# Compounds identified in grapefruit (Citrus paradisi) peel

Grapefruit peel was extracted with ethanol and analysed by reversed-phase liquid chromatography with tandem mass spectrometry in positive ion mode, within a survey of many foods. Compounds were named by matching fragmentation spectra to reference libraries.

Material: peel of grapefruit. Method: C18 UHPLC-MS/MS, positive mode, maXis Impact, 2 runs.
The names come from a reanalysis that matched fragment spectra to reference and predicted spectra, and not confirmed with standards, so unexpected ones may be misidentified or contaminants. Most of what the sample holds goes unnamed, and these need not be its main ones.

| compound | runs seen in |
| --- | --- |
| 6-Demethoxytangeretin | 2/2 |
| Citropten | 2/2 |
| Feruloylputrescine | 2/2 |
| Isosakuranetin | 2/2 |
| Meranzin | 2/2 |
| Tryptophan | 2/2 |
| 1-beta-D-Glucopyranosyl-tryptophan | 1/2 |
| 5-Demethylnobiletin | 1/2 |
| 8-Geranylumbelliferone | 1/2 |
| Feruloylagmatine | 1/2 |
| Sinapic acid | 1/2 |

The peel yields coumarins such as citropten, meranzin and a geranylated umbelliferone, together with polymethoxylated flavones and the flavanone aglycone isosakuranetin.